## Sus scrofa FAM120B – Family with sequence similarity 120B [A0A287A2D9]

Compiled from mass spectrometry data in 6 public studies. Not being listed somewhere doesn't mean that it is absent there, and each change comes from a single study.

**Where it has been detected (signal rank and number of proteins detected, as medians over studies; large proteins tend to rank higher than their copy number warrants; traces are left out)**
- pancreatic ductal organoids; no. 2400 of 8300 (1 study)
- pancreas; no. 2900 of 6900 (1 study)
- cerebral cortex; no. 2400 of 4600 (1 study)
- longissimus dorsi muscle; no. 2600 of 5100 (1 study)
- lung; no. 2900 of 6100 (1 study)
- caudate nucleus; no. 3100 of 5100 (1 study)
- liver; no. 3300 of 5600 (1 study)